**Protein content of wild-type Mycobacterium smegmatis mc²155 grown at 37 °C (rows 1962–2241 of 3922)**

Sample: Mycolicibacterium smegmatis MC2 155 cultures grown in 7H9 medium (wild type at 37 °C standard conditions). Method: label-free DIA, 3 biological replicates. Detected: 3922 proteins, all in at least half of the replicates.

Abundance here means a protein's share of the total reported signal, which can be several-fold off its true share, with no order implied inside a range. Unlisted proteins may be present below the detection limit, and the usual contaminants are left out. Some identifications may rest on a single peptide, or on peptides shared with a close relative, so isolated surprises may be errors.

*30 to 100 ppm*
- aftA Galactan 5-O-arabinofuranosyltransferase [A0R611]
- bioB Biotin synthase [A0QX70]
- cdd Cytidine deaminase [A0QT11]
- cobL Precorrin-6Y C5,15-methyltransferase (Decarboxylating) [A0QZ31]
- cobU Cobinamide kinase / cobinamide phosphate guanyltransferase [A0R063]
- dacB Carboxypeptidase DacB [A0R596]
- dehII Haloacid dehalogenase, type II [A0QXW6]
- eccCb1 ESX-1 secretion system protein EccCb1 [A0QNJ2]
- eccE1 ESX-1 secretion system protein EccE1 [A0QNL0]
- echA19 Enoyl-CoA hydratase EchA19 [A0R4Q3]
- egtC Gamma-glutamyl-hercynylcysteine sulfoxide hydrolase [A0R5M9]
- eutB Ethanolamine ammonia-lyase, large subunit [A0QSP6]
- folA Dihydrofolate reductase [A0QVS0]
- fpg Formamidopyrimidine-DNA glycosylase [A0QV21]
- glnD Bifunctional uridylyltransferase/uridylyl-removing enzyme [A0QV29]
- hpf Ribosome hibernation promoting factor [A0QTK6]
- ispF 2-C-methyl-D-erythritol 2,4-cyclodiphosphate synthase [A0R559]
- lepB Signal peptidase I [A0QV43]
- mbtM Medium/long-chain-fatty-acid--[acyl-carrier-protein] ligase MbtM [A0QUA1]
- menJ Menaquinone reductase [A0QRI8]
- mltG Endolytic murein transglycosylase [A0QWQ6]
- mmpl4a Mmp14a protein [A0QPF6]
- mmsB 3-hydroxyisobutyrate dehydrogenase [A0QSJ0]
- MSMEG_0014 Formyl transferase [A0QNE7]
- MSMEG_0061 Ftsk/spoiiie family protein [A0QNJ1]
- MSMEG_0080 ESX-1 secretion-associated protein EspH [A0QNK8]
- MSMEG_0085 PTS system, Fru family protein, IIABC components [A0QNL3]
- MSMEG_0086 1-phosphofructokinase [A0QNL4]
- MSMEG_0101 Lipid/polyisoprenoid-binding YceI-like domain-containing protein [A0QNM8]
- MSMEG_0128 Thioesterase superfamily protein [A0QNQ6]
- MSMEG_0166 GntR-family protein transcriptional regulator [A0QNU4]
- MSMEG_0171 Histone deacetylase superfamily protein [A0QNU9]
- MSMEG_0221 Secreted protein [A0QNZ8]
- MSMEG_0222 Uncharacterized protein [A0QNZ9]
- MSMEG_0223 TIGR04338 family metallohydrolase [A0QP00]
- MSMEG_0260 DNA-binding protein [A0QP37]
- MSMEG_0262 Formyl-CoA transferase [A0QP39]
- MSMEG_0263 Amidohydrolase 3 [A0QP40]
- MSMEG_0290 Diacylglycerol O-acyltransferase [A0QP67]
- MSMEG_0304 Acyl-CoA synthase [A0QP81]
- MSMEG_0321 Transcriptional regulator [A0QP97]
- MSMEG_0343 TetR-family protein transcriptional regulator [A0QPB8]
- MSMEG_0416 Uncharacterized protein [A0QPJ1]
- MSMEG_0491 Transcriptional regulator, LacI family protein [A0QPR6]
- MSMEG_0564 Xanthine/uracil permease [A0QPY7]
- MSMEG_0595 Glycolate oxidase [A0QQ18]
- MSMEG_0600 Dehydrogenase [A0QQ23]
- MSMEG_0605 Alpha/beta hydrolase [A0QQ28]
- MSMEG_0608 Glyoxalase family protein [A0QQ30]
- MSMEG_0638 Conserved hypothetical proline and threonine rich protein [A0QQ60]
- MSMEG_0681 p450 heme-thiolate protein [A0QQA1]
- MSMEG_0685 Oxidoreductase, molybdopterin-binding subunit [A0QQA5]
- MSMEG_0698 Isoniazid inductible protein IniC [A0QQB7]
- MSMEG_0719 Flavohemoprotein [A0QQD8]
- MSMEG_0753 DUF4878 domain-containing protein [A0QQH1]
- MSMEG_0883 Amidohydrolase family protein [A0QQU8]
- MSMEG_0927 DUF2505 domain-containing protein [A0QQZ2]
- MSMEG_0944 DNA binding domain, excisionase family protein [A0QR09]
- MSMEG_0946 NAD dependent epimerase/dehydratase family protein [A0QR11]
- MSMEG_0949 HAD-superfamily protein subfamily protein IB hydrolase, TIGR01490 [A0QR14]
- MSMEG_0951 Glutaredoxin 2 [A0QR16]
- MSMEG_0962 TetR-family protein transcriptional regulator [A0QR26]
- MSMEG_0976 Uncharacterized protein [A0QR40]
- MSMEG_0992 2-nitropropane dioxygenase, NPD [A0QR56]
- MSMEG_1021 Glyoxalase/bleomycin resistance protein/dioxygenase [A0QR82]
- MSMEG_1050 SAM-dependent methyltransferase [A0QRA9]
- MSMEG_1120 Nitrilase/cyanide hydratase and apolipoprotein N-acyltransferase [A0QRH6]
- MSMEG_1155 Carnitinyl-CoA dehydratase [A0QRL1]
- MSMEG_1157 Short chain dehydrogenase [A0QRL3]
- MSMEG_1174 Cadmium inducible protein cadi [A0QRM8]
- MSMEG_1215 Serine/threonine-protein kinase PknE, putative [A0QRR9]
- MSMEG_1253 Uncharacterized protein [A0QRV6]
- MSMEG_1296 Uricase [A0QRZ8]
- MSMEG_1352 Hydrolase, alpha/beta fold family protein [A0QS51]
- MSMEG_1417 Glyoxalase family protein [A0QSB2]
- MSMEG_1419 Mitomycin antibiotics/polyketide fumonisin biosynthesis protein [A0QSB4]
- MSMEG_1429 Cytochrome P450-terp [A0QSC5]
- MSMEG_1514 Luciferase-like domain-containing protein [A0QSK8]
- MSMEG_1576 Alpha/beta hydrolase fold [A0QSR7]
- MSMEG_1611 Transcriptional regulator, TetR family protein, putative [A0QSV1]
- MSMEG_1637 Histidine kinase [A0QSX6]
- MSMEG_1663 Transcriptional regulator, AsnC family protein [A0QT02]
- MSMEG_1702 Peptidase M20 domain-containing protein 2 [A0QT40]
- MSMEG_1740 Dehydrogenase/reductase SDR family protein member 4 [A0QT73]
- MSMEG_1782 Oxidoreductase, short chain dehydrogenase/reductase family protein [A0QTB6]
- MSMEG_1790 Rho termination factor-like N-terminal domain-containing protein [A0QTC4]
- MSMEG_1811 Nucleoside triphosphate pyrophosphatase [A0QTE5]
- MSMEG_1868 Uncharacterized protein [A0QTJ6]
- MSMEG_1925 Isochorismate synthase DhbC [A0QTQ3]
- MSMEG_1943 ATP-dependent DNA helicase [A0QTS0]
- MSMEG_1944 Membrane protein [A0QTS2]
- MSMEG_1995 Transcriptional regulator MdcY family protein [A0QTX1]
- MSMEG_2023 CAIB/BAIF family protein [A0QTZ7]
- MSMEG_2029 3-ketoacyl-ACP/CoA redutase [A0QU03]
- MSMEG_2035 Amine oxidase [flavin-containing] B [A0QU10]
- MSMEG_2066 SnoaL-like domain-containing protein [A0QU39]
- MSMEG_2090 Cell division protein FtsX [A0QU62]
- MSMEG_2162 MmcJ protein [A0QUC8]
- MSMEG_2197 FAD-dependent oxidoreductase 2 FAD binding domain-containing protein [A0QUG2]
- MSMEG_2207 Beta-ketothiolase [A0QUH3]
- MSMEG_2224 Acetyl-CoA C-acyltransferase [A0QUI8]
- MSMEG_2227 Carnitinyl-CoA dehydratase [A0QUJ1]
- MSMEG_2228 Oxidoreductase, short chain dehydrogenase/reductase family protein [A0QUJ2]
- MSMEG_2377 p49 protein [A0QUY1]
- MSMEG_2405 MarR-family protein transcriptional regulator [A0QV07]
- MSMEG_2413 Putative methyltransferase [A0QV15]
- MSMEG_2466 Glutaryl-CoA dehydrogenase [A0QV68]
- MSMEG_2489 Transcriptional regulator, GntR family protein, putative [A0QV90]
- MSMEG_2521 Amidase [A0QVC0]
- MSMEG_2523 Efflux ABC transporter, permease protein, putative [A0QVC2]
- MSMEG_2538 MarR-family protein transcriptional regulator [A0QVD7]
- MSMEG_2575 Transmembrane protein [A0QVH4]
- MSMEG_2589 DUF2000 domain-containing protein [A0QVI8]
- MSMEG_2642 DUF2277 domain-containing protein [A0QVP1]
- MSMEG_2643 DUF1802 family protein [A0QVP2]
- MSMEG_2652 Iron repressor protein [A0QVQ1]
- MSMEG_2661 DUF306 domain-containing protein [A0QVR0]
- MSMEG_2668 Transmembrane protein [A0QVR6]
- MSMEG_2693 Competence-damaged protein [A0QVU0]
- MSMEG_2738 Biotin sulfoxide reductase [A0QVY3]
- MSMEG_2789 Acetyltransferase, GNAT family protein [A0QW32]
- MSMEG_2792 Clp amino terminal domain protein [A0QW35]
- MSMEG_2901 SnoaL-like domain-containing protein [A0QWD2]
- MSMEG_2963 Bacterial extracellular solute-binding protein, family protein 5 [A0QWJ4]
- MSMEG_2975 Metallo-beta-lactamase family protein [A0QWK6]
- MSMEG_3111 Extracellular solute-binding protein, family protein 1 [A0QWY8]
- MSMEG_3112 Estradiol 17-beta-dehydrogenase 8 [A0QWY9]
- MSMEG_3121 DNA-binding protein [A0QWZ8]
- MSMEG_3144 Putative membrane protein [A0QX21]
- MSMEG_3149 VWFA domain-containing protein [A0QX26]
- MSMEG_3197 Lipase [A0QX73]
- MSMEG_3240 DNA-binding response regulator, LuxR family protein [A0QXB5]
- MSMEG_3304 Succinate semialdehyde dehydrogenase [A0QXH6]
- MSMEG_3335 Transcriptional regulator, IclR family protein, putative [A0QXK4]
- MSMEG_3336 Hydrolase [A0QXK5]
- MSMEG_3376 Beta-lactamase [A0QXP4]
- MSMEG_3379 2-deoxy-D-gluconate 3-dehydrogenase [A0QXP6]
- MSMEG_3424 S-adenosyl-L-methionine-dependent methyltransferase [A0QXU0]
- MSMEG_3426 Short chain dehydrogenase [A0QXU2]
- MSMEG_3435 ParD-like antitoxin of type II toxin-antitoxin system [A0QXV1]
- MSMEG_3441 Uncharacterized protein [A0QXV7]
- MSMEG_3451 Short-chain dehydrogenase/reductase [A0QXW7]
- MSMEG_3464 Alcohol dehydrogenase [A0QXY0]
- MSMEG_3495 MmpS5 protein [A0QY11]
- MSMEG_3525 Transcriptional regulator, XRE family protein [A0QY40]
- MSMEG_3545 Chitin-binding protein [A0QY60]
- MSMEG_3551 Linalool 8-monooxygenase [A0QY66]
- MSMEG_3575 Cytidine/deoxycytidylate deaminase, zinc-binding region [A0QY90]
- MSMEG_3576 Alpha-amylase 3 [A0QY91]
- MSMEG_3622 Urease accessory protein UreD [A0QYD7]
- MSMEG_3687 Medium chain acyl-CoA synthetase [A0QYK2]
- MSMEG_3689 Sodium:solute symporter [A0QYK4]
- MSMEG_3752 Uncharacterized protein [A0QYR1]
- MSMEG_3786 D-amino acid deaminase [A0QYU1]
- MSMEG_3799 Uncharacterized protein [A0QYV4]
- MSMEG_3812 Acyl-CoA thioesterase [A0QYW7]
- MSMEG_3822 Regulatory protein GntR, HTH [A0QYX6]
- MSMEG_3843 Benzoylsuccinyl-CoA thiolase [A0QYZ6]
- MSMEG_3846 Phosphotransferase enzyme family protein [A0QYZ9]
- MSMEG_3884 DUF4333 domain-containing protein [A0QZ37]
- MSMEG_3885 DEAD/DEAH box helicase [A0QZ38]
- MSMEG_3914 Beta-lactamase [A0QZ65]
- MSMEG_3942 Adenylate kinase [A0QZ93]
- MSMEG_3958 Glyoxalase/bleomycin resistance protein/dioxygenase [A0QZA9]
- MSMEG_4032 Zinc-binding alcohol dehydrogenase [A0QZI0]
- MSMEG_4076 Butyryl-CoA dehydrogenase [A0QZM1]
- MSMEG_4079 Putative hydrolase [A0QZM4]
- MSMEG_4117 2-deoxy-D-gluconate 3-dehydrogenase [A0QZR1]
- MSMEG_4121 GntR-family protein transcriptional regulator [A0QZR5]
- MSMEG_4250 Putative membrane transport ATPase [A0R039]
- MSMEG_4324 Regulator of polyketide synthase expression [A0R0B1]
- MSMEG_4349 Conserved hypothetical proline rich protein [A0R0D6]
- MSMEG_4351 Putative oxidoreductase YjgI [A0R0D8]
- MSMEG_4353 Uncharacterized protein [A0R0E0]
- MSMEG_4368 Putative regulatory protein, FmdB family protein [A0R0F6]
- MSMEG_4391 Acyl-CoA dehydrogenase-family protein [A0R0H7]
- MSMEG_4394 LysR family protein transcriptional regulatory protein [A0R0I1]
- MSMEG_4449 Putative transcriptional regulator [A0R0N5]
- MSMEG_4486 Transcriptional regulator, ArsR family protein [A0R0S0]
- MSMEG_4488 Hydrolase, nudix family protein [A0R0S2]
- MSMEG_4489 Uncharacterized protein [A0R0S3]
- MSMEG_4524 Anthranilate synthase component I [A0R0V8]
- MSMEG_4557 ABC transporter, ATP-binding protein [A0R0Z1]
- MSMEG_4561 ABC Fe3+-siderophores transporter, periplasmic binding protein [A0R0Z4]
- MSMEG_4618 Isochorismatase family protein [A0R144]
- MSMEG_4656 Sugar ABC transporter ATP-binding protein [A0R181]
- MSMEG_4661 Sugar kinase, ribokinase family protein [A0R185]
- MSMEG_4663 Protein IolB [A0R188]
- MSMEG_4667 Transcriptional regulator, LysR family protein [A0R192]
- MSMEG_4683 Putative formamidopyrimidine-DNA glycosylase [A0R1A6]
- MSMEG_4716 Acetyl-/propionyl-coenzyme A carboxylase alpha chain [A0R1D8]
- MSMEG_4717 Carboxyl transferase domain protein [A0R1D9]
- MSMEG_4719 Peptidase S9, prolyl oligopeptidase [A0R1E1]
- MSMEG_4804 Hemophore-related protein [A0R1M2]
- MSMEG_4833 Putative acyl-CoA dehydrogenase [A0R1Q1]
- MSMEG_4909 Uncharacterized protein [A0R1X6]
- MSMEG_4962 RemO protein [A0R226]
- MSMEG_4966 CalU12 protein [A0R229]
- MSMEG_4974 Rrf2 family protein (Putative transcriptional regulator) [A0R237]
- MSMEG_4986 Glycosyl transferase, family protein 39 [A0R249]
- MSMEG_5010 Smu12A [A0R273]
- MSMEG_5020 Acetoin(Diacetyl) reductase [A0R283]
- MSMEG_5028 HIT family protein [A0R291]
- MSMEG_5032 Putative transcriptional regulator [A0R295]
- MSMEG_5059 ABC transporter, permease protein SugB [A0R2C1]
- MSMEG_5088 Tetratricopeptide repeat family protein [A0R2F0]
- MSMEG_5100 Pyruvate ferredoxin/flavodoxin oxidoreductase family protein [A0R2G2]
- MSMEG_5124 2,4-dienoyl-coA reductase [A0R2I2]
- MSMEG_5210 Hydrolase [A0R2R9]
- MSMEG_5238 DUF4245 domain-containing protein [A0R2U6]
- MSMEG_5283 Hydrolase, CocE/NonD family protein [A0R2Z1]
- MSMEG_5307 TetR-family protein transcriptional regulator [A0R315]
- MSMEG_5443 Dehydrogenase [A0R3E4]
- MSMEG_5542 Transcriptional regulator, HTH_3 family protein [A0R3P1]
- MSMEG_5545 Formamidopyrimidine-DNA glycosylase [A0R3P4]
- MSMEG_5590 Putative glutamate--cysteine ligase 2-3 [A0R3T8]
- MSMEG_5629 SMP-30/Gluconolactonase/LRE-like region domain-containing protein [A0R3X5]
- MSMEG_5673 Transcriptional regulator [A0R418]
- MSMEG_5752 Knr4/Smi1-like domain-containing protein [A0R498]
- MSMEG_5770 Uncharacterized protein [A0R4B1]
- MSMEG_5778 Alcohol dehydrogenase, zinc-binding [A0R4B9]
- MSMEG_5785 Probable exported protein [A0R4C5]
- MSMEG_5817 Bacterial SCP orthologue domain-containing protein [A0R4F7]
- MSMEG_5838 TetR-family protein transcriptional regulator [A0R4H7]
- MSMEG_5854 Transcriptional regulator, TetR family protein [A0R4J3]
- MSMEG_5862 Short chain dehydrogenase [A0R4K1]
- MSMEG_5893 Mammalian cell entry protein [A0R4N1]
- MSMEG_5901 TrnB2 protein [A0R4N9]
- MSMEG_5920 FMN-dependent monooxygenase [A0R4Q8]
- MSMEG_5930 Sulfotransferase [A0R4R8]
- MSMEG_6020 D-xylose-binding periplasmic protein [A0R506]
- MSMEG_6031 Putative short-chain type dehydrogenase/reductase MSMEG_6031/MSMEI_5872 [A0R518]
- MSMEG_6081 Uncharacterized protein [A0R565]
- MSMEG_6095 D-amino acid deaminase [A0R578]
- MSMEG_6125 Transcriptional regulatory protein [A0R5A9]
- MSMEG_6131 Magnesium or manganese-dependent protein phosphatase [A0R5B4]
- MSMEG_6137 Non-ribosomal peptide synthetase [A0R5C0]
- MSMEG_6163 Rv3651-like N-terminal domain-containing protein [A0R5E5]
- MSMEG_6180 Secreted protein [A0R5G2]
- MSMEG_6210 Phosphodiesterase [A0R5J1]
- MSMEG_6297 Aldehyde dehydrogenase [A0R5S7]
- MSMEG_6300 Transcriptional regulator, GntR family protein [A0R5T0]
- MSMEG_6394 Carboxylesterase Culp6 homolog [A0R619]
- MSMEG_6416 Phosphoglycerate mutase family protein [A0R642]
- MSMEG_6474 Nucleoside-diphosphate-sugar epimerase [A0R699]
- MSMEG_6491 Aldehyde dehydrogenase [A0R6B6]
- MSMEG_6557 Dehydrogenase [A0R6I2]
- MSMEG_6575 Beta-lactamase [A0R6J9]
- MSMEG_6577 Methylmalonyl-CoA carboxyltransferase 12S subunit [A0R6K1]
- MSMEG_6579 Haemophore haem-binding domain-containing protein [A0R6K3]
- MSMEG_6593 ATP-binding protein [A0R6L7]
- MSMEG_6605 Transcriptional regulatory protein [A0R6M7]
- MSMEG_6617 Nudix hydrolase [A0R6P0]
- MSMEG_6731 Transcriptional regulatory protein [A0R701]
- MSMEG_6749 Zinc-ribbon 15 domain-containing protein [A0R719]
- MSMEG_6752 Glucanase [A0R722]
- MSMEG_6779 Mycothiol-dependent maleylpyruvate isomerase metal-binding domain-containing protein [A0R749]
- MSMEG_6807 Transcriptional regulator, TetR family protein [A0R776]
- MSMEG_6814 Helix-turn-helix, Fis-type [A0R781]
- MSMEG_6874 Aldehyde dehydrogenase [A0R7D8]
- MSMEG_6923 TIGR03084 family protein [A0R7I0]
- nnrD Multifunctional fusion protein [A0QSR4]
- nrdR Transcriptional repressor NrdR [A0QVY8]
- octT Diglucosylglycerate octanoyltransferase [A0R109]
- oppD ABC transporter, ATP-binding protein OppD [A0R260]
- patA Phosphatidylinositol mannoside acyltransferase [A0QWG5]
- pbpA Peptidoglycan D,D-transpeptidase PbpA [A0QNG3]
- pcaG Protocatechuate 3,4-dioxygenase, alpha subunit [A0QVK1]
- pimA Phosphatidyl-myo-inositol mannosyltransferase [A0QWG6]
- potA Spermidine/putrescine import ATP-binding protein PotA [A0QXF4]
- recB RecBCD enzyme subunit RecB [A0QS29]
- rnpA Ribonuclease P protein component [A0R7J9]
- rnz Ribonuclease Z [A0R0Z8]
- rpsZ Small ribosomal subunit protein uS14B [A0QSG2]
- sap Sigma associated protein [Q3L889]
- scpA Segregation and condensation protein A [A0QYQ3]
- selA L-seryl-tRNA(Sec) selenium transferase [A0QTI0]
- tgt Queuine tRNA-ribosyltransferase [A0R5U3]
- trmD tRNA (guanine-N(1)-)-methyltransferase [A0QV40]
- uvrC UvrABC system protein C [A0QWV6]